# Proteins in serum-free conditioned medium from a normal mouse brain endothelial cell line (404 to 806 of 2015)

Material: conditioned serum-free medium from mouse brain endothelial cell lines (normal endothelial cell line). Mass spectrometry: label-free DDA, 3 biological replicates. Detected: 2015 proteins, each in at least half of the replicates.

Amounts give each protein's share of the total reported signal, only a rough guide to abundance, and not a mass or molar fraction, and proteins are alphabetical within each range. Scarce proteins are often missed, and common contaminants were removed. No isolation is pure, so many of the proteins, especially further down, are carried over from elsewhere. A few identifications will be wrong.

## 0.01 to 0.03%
gene_name	accession	name
Aars1	Q8BGQ7	Alanine--tRNA ligase, cytoplasmic
Actr1a	P61164	Alpha-centractin
Adsl	P54822	Adenylosuccinate lyase
Adss2	P46664	Adenylosuccinate synthetase isozyme 2
Aga	Q64191	N(4)-(beta-N-acetylglucosaminyl)-L-asparaginase
Ahcy	P50247	Adenosylhomocysteinase
Ahsa1	Q8BK64	Activator of 90 kDa heat shock protein ATPase homolog 1
Aimp1	P31230	Aminoacyl tRNA synthase complex-interacting multifunctional protein 1
Akr1b1	P45376	Aldo-keto reductase family 1 member B1
Alad	P10518	Delta-aminolevulinic acid dehydratase
Aldh1a1	P24549	Aldehyde dehydrogenase 1A1
Aldh2	P47738	Aldehyde dehydrogenase, mitochondrial
Anxa5	P48036	Annexin A5
Ap2b1	Q9DBG3	AP-2 complex subunit beta
Ap2m1	P84091	AP-2 complex subunit mu
Arcn1	Q5XJY5	Coatomer subunit delta
Arhgap1	Q5FWK3	Rho GTPase-activating protein 1
Arhgdib	Q61599	Rho GDP-dissociation inhibitor 2
Arpc4	P59999	Actin-related protein 2/3 complex subunit 4
Arpc5	Q9CPW4	Actin-related protein 2/3 complex subunit 5
Arsb	P50429	Arylsulfatase B
Atp5f1a	Q03265	ATP synthase F(1) complex subunit alpha, mitochondrial
B3GNT2	Q9Z222	N-acetyllactosaminide beta-1,3-N-acetylglucosaminyltransferase 2
Bag1	Q60739	BAG family molecular chaperone regulator 1
Banf1	O54962	Barrier-to-autointegration factor
Blmh	Q8R016	Bleomycin hydrolase
Bpnt1	Q9Z0S1	3'(2'),5'-bisphosphate nucleotidase 1
C1qbp	O35658	Complement component 1 Q subcomponent-binding protein, mitochondrial
C1ra	Q8CG16	Complement C1r-A subcomponent
Cad	B2RQC6	Multifunctional protein CAD
Capza1	P47753	F-actin-capping protein subunit alpha-1
Capza2	P47754	F-actin-capping protein subunit alpha-2
Capzb	P47757	F-actin-capping protein subunit beta
Cars1	Q9ER72	Cysteine--tRNA ligase, cytoplasmic
Casp3	P70677	Caspase-3
Cast	P51125	Calpastatin
Cavin1	O54724	Caveolae-associated protein 1
Cavin2	Q63918	Caveolae-associated protein 2
Cbx3	P23198	Chromobox protein homolog 3
Cc2d1b	Q8BRN9	Coiled-coil and C2 domain-containing protein 1B
Cdc37	Q61081	Hsp90 co-chaperone Cdc37
Cdc42	P60766	Cell division control protein 42 homolog
Cdh13	Q9WTR5	Cadherin-13
Cfb	P04186	Complement factor B
Chst14	Q80V53	Carbohydrate sulfotransferase 14
Clta	O08585	Clathrin light chain A
Cltb	Q6IRU5	Clathrin light chain B
Cmpk1	Q9DBP5	UMP-CMP kinase
Cndp2	Q9D1A2	Cytosolic non-specific dipeptidase
Cnn3	Q9DAW9	Calponin-3
Cnpy2	Q9QXT0	Protein canopy homolog 2
Col12a1	Q60847	Collagen alpha-1(XII) chain
Col1a2	Q01149	Collagen alpha-2(I) chain
Col3a1	P08121	Collagen alpha-1(III) chain
Col6a3	E9PWQ3	Collagen, type VI, alpha 3
Copa	Q8CIE6	Coatomer subunit alpha
Copb2	O55029	Coatomer subunit beta'
Copg1	Q9QZE5	Coatomer subunit gamma-1
Cops4	O88544	COP9 signalosome complex subunit 4
Cops5	O35864	COP9 signalosome complex subunit 5
Coro1b	Q9WUM3	Coronin-1B
Cpb1	B2RS76	carboxypeptidase B1 (Tissue)
Crim1	Q9JLL0	Cysteine-rich motor neuron 1 protein
Crtap	Q9CYD3	Cartilage-associated protein
Csrp1	P97315	Cysteine and glycine-rich protein 1
Ctnnb1	Q02248	Catenin beta-1
Cycs	P62897	Cytochrome c, somatic
Dars1	Q922B2	Aspartate--tRNA ligase, cytoplasmic
Dbi	P31786	Acyl-CoA-binding protein
Dctn1	O08788	Dynactin subunit 1
Dctn2	Q99KJ8	Dynactin subunit 2
Ddah1	Q9CWS0	N(G),N(G)-dimethylarginine dimethylaminohydrolase 1
Ddx21	Q9JIK5	Nucleolar RNA helicase 2
Ddx3x	Q62167	ATP-dependent RNA helicase DDX3X
Dld	O08749	Dihydrolipoyl dehydrogenase, mitochondrial
Dnajc3	Q91YW3	DnaJ homolog subfamily C member 3
Dpp3	Q99KK7	Dipeptidyl peptidase 3
Dpysl3	Q62188	Dihydropyrimidinase-related protein 3
Dynll2	Q9D0M5	Dynein light chain 2, cytoplasmic
Eef1d	P57776	Elongation factor 1-delta
Efna1	P52793	Ephrin-A1
Eif2a	Q8BJW6	Eukaryotic translation initiation factor 2A
Eif2s1	Q6ZWX6	Eukaryotic translation initiation factor 2 subunit 1
Eif3a	P23116	Eukaryotic translation initiation factor 3 subunit A
Eif3b	Q8JZQ9	Eukaryotic translation initiation factor 3 subunit B
Eif3f	Q9DCH4	Eukaryotic translation initiation factor 3 subunit F
Eif3h	Q91WK2	Eukaryotic translation initiation factor 3 subunit H
Eif3i	Q9QZD9	Eukaryotic translation initiation factor 3 subunit I
Eif3l	Q8QZY1	Eukaryotic translation initiation factor 3 subunit L
Eif4b	Q8BGD9	Eukaryotic translation initiation factor 4B
Elavl1	P70372	ELAV-like protein 1
Elob	P62869	Elongin-B
Eprs1	Q8CGC7	Bifunctional glutamate/proline--tRNA ligase
Erh	P84089	Enhancer of rudimentary homolog
Erp29	P57759	Endoplasmic reticulum resident protein 29
Etf1	Q8BWY3	Eukaryotic peptide chain release factor subunit 1
Ewsr1	Q61545	RNA-binding protein EWS
Extl2	Q9ES89	Exostosin-like 2
Fabp4	P04117	Fatty acid-binding protein, adipocyte
Fh	P97807	Fumarate hydratase, mitochondrial
Fkbp1a	P26883	Peptidyl-prolyl cis-trans isomerase FKBP1A
Fkbp3	Q62446	Peptidyl-prolyl cis-trans isomerase FKBP3
Fkbp4	P30416	Peptidyl-prolyl cis-trans isomerase FKBP4
Flt1	P35969	Vascular endothelial growth factor receptor 1
Fus	P56959	RNA-binding protein FUS
G3bp1	P97855	Ras GTPase-activating protein-binding protein 1
Galc	P54818	Galactocerebrosidase
Galns	Q571E4	N-acetylgalactosamine-6-sulfatase
Galnt1	O08912	Polypeptide N-acetylgalactosaminyltransferase 1
Gart	Q64737	Trifunctional purine biosynthetic protein adenosine-3
Gdi1	P50396	Rab GDP dissociation inhibitor alpha
Ggh	Q9Z0L8	Gamma-glutamyl hydrolase
Ggta1	P23336	N-acetyllactosaminide alpha-1,3-galactosyltransferase
Gla	P51569	Alpha-galactosidase A
Glb1	P23780	Beta-galactosidase
Glg1	Q61543	Golgi apparatus protein 1
Glod4	Q9CPV4	Glyoxalase domain-containing protein 4
Glrx3	Q9CQM9	Glutaredoxin-3
Gmfb	Q9CQI3	Glia maturation factor beta
Gnai2	P08752	Guanine nucleotide-binding protein G(i) subunit alpha-2
Golm1	Q91XA2	Golgi membrane protein 1
Gps1	Q99LD4	COP9 signalosome complex subunit 1
Grpel1	Q99LP6	GrpE protein homolog 1, mitochondrial
Gspt1	Q8R050	Eukaryotic peptide chain release factor GTP-binding subunit ERF3A
Gsr	P47791	Glutathione reductase, mitochondrial
Gstm1	P10649	Glutathione S-transferase Mu 1
Gyg1	Q9R062	Glycogenin-1
H2-L	P01897	H-2 class I histocompatibility antigen, L-D alpha chain
H2-Q4	Q8HWB2	Histocompatibility 2, Q region locus 4
H2bc3	Q64475	Histone H2B type 1-B
H3c2	P84228	Histone H3.2
Hcls1	P49710	Hematopoietic lineage cell-specific protein
Hddc2	Q3SXD3	5'-deoxynucleotidase HDDC2
Hdgf	P51859	Hepatoma-derived growth factor
Hint1	P70349	Adenosine 5'-monophosphoramidase HINT1
Hmgb1	P63158	High mobility group protein B1
Hnrnpc	Q9Z204	Heterogeneous nuclear ribonucleoproteins C1/C2
Hnrnpf	Q9Z2X1	Heterogeneous nuclear ribonucleoprotein F
Hnrnpl	Q8R081	Heterogeneous nuclear ribonucleoprotein L
Hnrnpu	Q8VEK3	Heterogeneous nuclear ribonucleoprotein U
Hspa9	P38647	Stress-70 protein, mitochondrial
Hsph1	Q61699	Heat shock protein 105 kDa
Icam2	P35330	Intercellular adhesion molecule 2
Ide	Q9JHR7	Insulin-degrading enzyme
Idh1	O88844	Isocitrate dehydrogenase [NADP] cytoplasmic
Ilf3	Q9Z1X4	Interleukin enhancer-binding factor 3
Impdh2	P24547	Inosine-5'-monophosphate dehydrogenase 2
Inhbb	Q04999	Inhibin beta B chain
Itga3	Q62470	Integrin alpha-3
Itga5	P11688	Integrin alpha-5
Itga6	Q61739	Integrin alpha-6
Itgav	P43406	Integrin alpha-V
Kif5b	Q61768	Kinesin-1 heavy chain
Klk8	Q61955	Kallikrein-8
Lamp2	P17047	Lysosome-associated membrane glycoprotein 2
Lcp1	Q61233	Plastin-2
Lima1	Q9ERG0	LIM domain and actin-binding protein 1
Loxl2	P58022	Lysyl oxidase homolog 2
Ltbp3	Q61810	Latent-transforming growth factor beta-binding protein 3
Luc7l	Q9CYI4	Putative RNA-binding protein Luc7-like 1
Manba	Q8K2I4	Beta-mannosidase
Map4	P27546	Microtubule-associated protein 4
Mapre1	Q61166	Microtubule-associated protein RP/EB family member 1
Marcks	P26645	Myristoylated alanine-rich C-kinase substrate
Marcksl1	P28667	MARCKS-related protein
Mcam	Q8R2Y2	Cell surface glycoprotein MUC18
Mcm4	P49717	DNA replication licensing factor MCM4
Mcm6	P97311	DNA replication licensing factor MCM6
Mdh1	P14152	Malate dehydrogenase, cytoplasmic
Me1	P06801	NADP-dependent malic enzyme
Mesd	Q9ERE7	LRP chaperone MESD
Metap2	O08663	Methionine aminopeptidase 2
Mgat1	P27808	Alpha-1,3-mannosyl-glycoprotein 2-beta-N-acetylglucosaminyltransferase
Mgat2	Q921V5	Alpha-1,6-mannosyl-glycoprotein 2-beta-N-acetylglucosaminyltransferase
Mgat5	Q8R4G6	Alpha-1,6-mannosylglycoprotein 6-beta-N-acetylglucosaminyltransferase A
Mif	P34884	Macrophage migration inhibitory factor
Minpp1	Q9Z2L6	Multiple inositol polyphosphate phosphatase 1
Mrc2	Q64449	C-type mannose receptor 2
Mtpn	P62774	Myotrophin
Mvp	Q9EQK5	Major vault protein
Mydgf	Q9CPT4	Myeloid-derived growth factor
Myh10	Q61879	Myosin-10
Myl12b	Q3THE2	Myosin regulatory light chain 12B
Myo1c	Q9WTI7	Unconventional myosin-Ic
Naglu	O88325	Alpha-N-acetylglucosaminidase
Nampt	Q99KQ4	Nicotinamide phosphoribosyltransferase
Nap1l1	P28656	Nucleosome assembly protein 1-like 1
Naxe	Q8K4Z3	NAD(P)H-hydrate epimerase
Nedd4	P46935	E3 ubiquitin-protein ligase NEDD4
Neo1	P97798	Neogenin
Neu1	O35657	Sialidase-1
Nherf2	Q9JHL1	Na(+)/H(+) exchange regulatory cofactor NHE-RF2
Nono	Q99K48	Non-POU domain-containing octamer-binding protein
Nos3	P70313	Nitric oxide synthase 3
Npepps	Q11011	Puromycin-sensitive aminopeptidase
Nptxr	Q99J85	Neuronal pentraxin receptor
Nqo1	Q64669	NAD(P)H dehydrogenase [quinone] 1
Nrg1	Q6DR98	Pro-neuregulin-1, membrane-bound isoform
Nudc	O35685	Nuclear migration protein nudC
Nudt5	Q9JKX6	ADP-sugar pyrophosphatase
Nutf2	P61971	Nuclear transport factor 2
Oat	P29758	Ornithine aminotransferase, mitochondrial
Ola1	Q9CZ30	Obg-like ATPase 1
Otub1	Q7TQI3	Ubiquitin thioesterase OTUB1
P4ha1	Q60715	Prolyl 4-hydroxylase subunit alpha-1
Paics	Q9DCL9	Bifunctional phosphoribosylaminoimidazole carboxylase/phosphoribosylaminoimidazole succinocarboxamide synthetase
Pak2	Q8CIN4	Serine/threonine-protein kinase PAK 2
Pcna	P17918	Proliferating cell nuclear antigen
Pcolce	Q61398	Procollagen C-endopeptidase enhancer 1
Pcsk6	F6XJP7	Proprotein convertase subtilisin/kexin type 6
Pdgfd	Q925I7	Platelet-derived growth factor D
Pdlim5	Q8CI51	PDZ and LIM domain protein 5
Pgm1	Q9D0F9	Phosphoglucomutase-1
Phgdh	Q61753	D-3-phosphoglycerate dehydrogenase
Pitpnb	P53811	Phosphatidylinositol transfer protein beta isoform
Plod1	Q9R0E2	Procollagen-lysine,2-oxoglutarate 5-dioxygenase 1
Plod2	Q9R0B9	Procollagen-lysine,2-oxoglutarate 5-dioxygenase 2
Plvap	Q91VC4	Plasmalemma vesicle-associated protein
Por	P37040	NADPH--cytochrome P450 reductase
Ppm1f	Q8CGA0	Protein phosphatase 1F
Ppp2ca	P63330	Serine/threonine-protein phosphatase 2A catalytic subunit alpha isoform
Prdx3	P20108	Thioredoxin-dependent peroxide reductase, mitochondrial
Prdx4	O08807	Peroxiredoxin-4
Prelp	Q9JK53	Prolargin
Prkar1a	Q9DBC7	cAMP-dependent protein kinase type I-alpha regulatory subunit
Prkcsh	O08795	Glucosidase 2 subunit beta
Prmt1	Q9JIF0	Protein arginine N-methyltransferase 1
Prnp	P04925	Major prion protein
Prpf19	Q99KP6	Pre-mRNA-processing factor 19
Psma5	Q9Z2U1	Proteasome subunit alpha type-5
Psmb2	Q9R1P3	Proteasome subunit beta type-2
Psmb4	P99026	Proteasome subunit beta type-4
Psmb5	O55234	Proteasome subunit beta type-5
Psmb6	Q60692	Proteasome subunit beta type-6
Psmb7	P70195	Proteasome subunit beta type-7
Psmc2	P46471	26S proteasome regulatory subunit 7
Psmc3	O88685	26S proteasome regulatory subunit 6A
Psmc4	P54775	26S proteasome regulatory subunit 6B
Psmd12	Q9D8W5	26S proteasome non-ATPase regulatory subunit 12
Psmd13	Q9WVJ2	26S proteasome non-ATPase regulatory subunit 13
Psmd2	Q8VDM4	26S proteasome non-ATPase regulatory subunit 2
Psmd3	P14685	26S proteasome non-ATPase regulatory subunit 3
Psmd7	P26516	26S proteasome non-ATPase regulatory subunit 7
Psme1	P97371	Proteasome activator complex subunit 1
Ptges3	Q9R0Q7	Prostaglandin E synthase 3
Ptpn11	P35235	Tyrosine-protein phosphatase non-receptor type 11
Q3UST5	Q3UST5	UPF0764 protein C16orf89 homolog
Qdpr	Q8BVI4	Dihydropteridine reductase
Rab11b	P46638	Ras-related protein Rab-11B
Rab1a	P62821	Ras-related protein Rab-1A
Rab7a	P51150	Ras-related protein Rab-7a
Rac1	P63001	Ras-related C3 botulinum toxin substrate 1
Rad23b	P54728	UV excision repair protein RAD23 homolog B
Rap1b	Q99JI6	Ras-related protein Rap-1b
Rbbp4	Q60972	Histone-binding protein RBBP4
Rbm8a	Q9CWZ3	RNA-binding protein 8A
Rbmxl1	Q91VM5	RNA binding motif protein, X-linked-like-1
Rcn2	Q8BP92	Reticulocalbin-2
Ren2	P00796	Renin-2
Rnh1	Q91VI7	Ribonuclease inhibitor
Rpl18a	P62717	Large ribosomal subunit protein eL20
Rpl21	O09167	Large ribosomal subunit protein eL21
Rpl24	Q8BP67	Large ribosomal subunit protein eL24
Rpl27a	P14115	Large ribosomal subunit protein uL15
Rpl30	P62889	Large ribosomal subunit protein eL30
Rpl32	P62911	Large ribosomal subunit protein eL32
Rpl34	Q9D1R9	Large ribosomal subunit protein eL34
Rpl35a	O55142	Large ribosomal subunit protein eL33
Rpl36	P47964	Large ribosomal subunit protein eL36
Rpl7a	P12970	Large ribosomal subunit protein eL8
Rpl8	P62918	Large ribosomal subunit protein uL2
Rplp0	P14869	Large ribosomal subunit protein uL10
Rps10	P63325	Small ribosomal subunit protein eS10
Rps13	P62301	Small ribosomal subunit protein uS15
Rps14	P62264	Small ribosomal subunit protein uS11
Rps15a	P62245	Small ribosomal subunit protein uS8
Rps17	P63276	Small ribosomal subunit protein eS17
Rps19	Q9CZX8	Small ribosomal subunit protein eS19
Rps21	Q9CQR2	Small ribosomal subunit protein eS21
Rps27	Q6ZWU9	Small ribosomal subunit protein eS27
Rps5	P97461	Small ribosomal subunit protein uS7
Rrbp1	Q99PL5	Ribosome-binding protein 1
Rsu1	Q01730	Ras suppressor protein 1
S100a10	P08207	Protein S100-A10
S100a13	P97352	Protein S100-A13
Sae1	Q9R1T2	SUMO-activating enzyme subunit 1
Sars1	P26638	Serine--tRNA ligase, cytoplasmic
Scarf1	Q5ND28	Scavenger receptor class F member 1
Sec31a	Q3UPL0	Protein transport protein Sec31A
Sema3c	Q62181	Semaphorin-3C
Sema3d	Q8BH34	Semaphorin-3D
Sema3e	P70275	Semaphorin-3E
Sema3f	O88632	Semaphorin-3F
Sema4b	Q62179	Semaphorin-4B
Septin9	Q80UG5	Septin-9
Serpinb6b	O08804	NK13
Serpinb9b	Q9DAV6	R86
Set	Q9EQU5	Protein SET
Sf3b3	Q921M3	Splicing factor 3B subunit 3
Sgsh	Q9EQ08	Heparan N-sulfatase
Sh3bgrl	Q9JJU8	Adapter Sh3bgrl
Sh3bgrl3	Q91VW3	SH3 domain-binding glutamic acid-rich-like protein 3
Skp1	Q9WTX5	S-phase kinase-associated protein 1
Slit2	Q9R1B9	Slit homolog 2 protein
Smc1a	Q9CU62	Structural maintenance of chromosomes protein 1A
Snrpb	P27048	Small nuclear ribonucleoprotein-associated protein B
Snrpd2	P62317	Small nuclear ribonucleoprotein Sm D2
Snx12	O70493	Sorting nexin-12
Snx2	Q9CWK8	Sorting nexin-2
Snx9	Q91VH2	Sorting nexin-9
Sorbs2	Q3UTJ2	Sorbin and SH3 domain-containing protein 2
Spp1	P10923	Osteopontin
Srm	Q64674	Spermidine synthase
St13	Q99L47	Hsc70-interacting protein
Stmn1	P54227	Stathmin
Strap	Q9Z1Z2	Serine-threonine kinase receptor-associated protein
Supt16h	Q920B9	FACT complex subunit SPT16
Tars1	Q9D0R2	Threonine--tRNA ligase 1, cytoplasmic
Tcea1	P10711	Transcription elongation factor A protein 1
Tfpi	O54819	Tissue factor pathway inhibitor
Tgfb1	P04202	Transforming growth factor beta-1 proprotein
Tgm2	P21981	Protein-glutamine gamma-glutamyltransferase 2
Thop1	Q8C1A5	Thimet oligopeptidase
Thsd7a	Q69ZU6	Thrombospondin type-1 domain-containing protein 7A
Timp3	P39876	Metalloproteinase inhibitor 3
Tinagl1	Q99JR5	Tubulointerstitial nephritis antigen-like
Tjp1	P39447	Tight junction protein 1
Tjp2	Q9Z0U1	Tight junction protein 2
Tll1	Q62381	Tolloid-like protein 1
Tmod3	Q9JHJ0	Tropomodulin-3
Tmpo	Q61033	Lamina-associated polypeptide 2, isoforms alpha/zeta
Tnfrsf1a	P25118	Tumor necrosis factor receptor superfamily member 1A
Tnxb	A0A5F8MPH8	Tenascin XB
Tpm1	P58771	Tropomyosin alpha-1 chain
Tpm2	P58774	Tropomyosin beta chain
Tpm3	P21107	Tropomyosin alpha-3 chain
Tpp2	Q64514	Tripeptidyl-peptidase 2
Tpr	F6ZDS4	Nucleoprotein TPR
Tuba4a	P68368	Tubulin alpha-4A chain
Tubb2a	Q7TMM9	Tubulin beta-2A chain
Tubb4b	P68372	Tubulin beta-4B chain
Tubb6	Q922F4	Tubulin beta-6 chain
Txndc17	Q9CQM5	Thioredoxin domain-containing protein 17
Txndc5	Q91W90	Thioredoxin domain-containing protein 5
Txnl1	Q8CDN6	Thioredoxin-like protein 1
Uap1l1	Q3TW96	UDP-N-acetylhexosamine pyrophosphorylase-like protein 1
Uba2	Q9Z1F9	SUMO-activating enzyme subunit 2
Uba3	Q8C878	NEDD8-activating enzyme E1 catalytic subunit
Ube2d3	P61079	Ubiquitin-conjugating enzyme E2 D3
Ube2m	P61082	NEDD8-conjugating enzyme Ubc12
Ube2n	P61089	Ubiquitin-conjugating enzyme E2 N
Ube2v2	Q9D2M8	Ubiquitin-conjugating enzyme E2 variant 2
Ugp2	Q91ZJ5	UTP--glucose-1-phosphate uridylyltransferase
Upp1	P52624	Uridine phosphorylase 1
Usp14	Q9JMA1	Ubiquitin carboxyl-terminal hydrolase 14
Uxs1	Q91XL3	UDP-glucuronic acid decarboxylase 1
Vasp	P70460	Vasodilator-stimulated phosphoprotein
Vps29	Q9QZ88	Vacuolar protein sorting-associated protein 29
Wars1	P32921	Tryptophan--tRNA ligase, cytoplasmic
Xpnpep1	Q6P1B1	Xaa-Pro aminopeptidase 1

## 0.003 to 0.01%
gene	accession	description
Adam17	Q9Z0F8	Disintegrin and metalloproteinase domain-containing protein 17
Anxa4	P97429	Annexin A4
Ap2a2	P17427	AP-2 complex subunit alpha-2
Blvra	Q9CY64	Biliverdin reductase A
Ca2	P00920	Carbonic anhydrase 2
Caprin1	Q60865	Caprin-1
Cfl2	P45591	Cofilin-2
Cln5	Q3UMW8	Bis(monoacylglycero)phosphate synthase CLN5
Col6a2	Q02788	Collagen alpha-2(VI) chain
Dbnl	Q62418	Drebrin-like protein
Ddx6	P54823	Probable ATP-dependent RNA helicase DDX6
Eda2r	Q8BX35	Tumor necrosis factor receptor superfamily member 27
Eea1	Q8BL66	Early endosome antigen 1
Eif3c	Q8R1B4	Eukaryotic translation initiation factor 3 subunit C
Eif3m	Q99JX4	Eukaryotic translation initiation factor 3 subunit M
Epha2	Q03145	Ephrin type-A receptor 2
Erp44	Q9D1Q6	Endoplasmic reticulum resident protein 44
Fdps	Q920E5	Farnesyl pyrophosphate synthase
Fkbp10	Q61576	Peptidyl-prolyl cis-trans isomerase FKBP10
Flt4	P35917	Vascular endothelial growth factor receptor 3
Galnt10	Q6P9S7	Polypeptide N-acetylgalactosaminyltransferase 10
Galnt4	O08832	Polypeptide N-acetylgalactosaminyltransferase 4
Gbp9	Q8BTS3	Guanylate-binding protein 9
Gnptg	Q6S5C2	N-acetylglucosamine-1-phosphotransferase subunit gamma
H2ac25	Q8BFU2	Histone H2A type 3
Klc1	O88447	Kinesin light chain 1
Ktn1	Q61595	Kinectin
Lrrc59	Q922Q8	Leucine-rich repeat-containing protein 59
Nsfl1c	Q9CZ44	NSFL1 cofactor p47
Park7	Q99LX0	Parkinson disease protein 7 homolog
Pgm2	Q7TSV4	Phosphopentomutase
Psmd6	Q99JI4	26S proteasome non-ATPase regulatory subunit 6
Psmd8	Q9CX56	26S proteasome non-ATPase regulatory subunit 8
Ramp2	Q9WUP0	Receptor activity-modifying protein 2
Rpl13a	P19253	Large ribosomal subunit protein uL13
Ruvbl1	P60122	RuvB-like 1
Sfpq	Q8VIJ6	Splicing factor, proline- and glutamine-rich
Sh3glb1	Q9JK48	Endophilin-B1
Shmt2	Q9CZN7	Serine hydroxymethyltransferase, mitochondrial
Snx6	Q6P8X1	Sorting nexin-6
Stc1	O55183	Stanniocalcin-1
Tiprl	Q8BH58	TIP41-like protein
Yars1	Q91WQ3	Tyrosine--tRNA ligase, cytoplasmic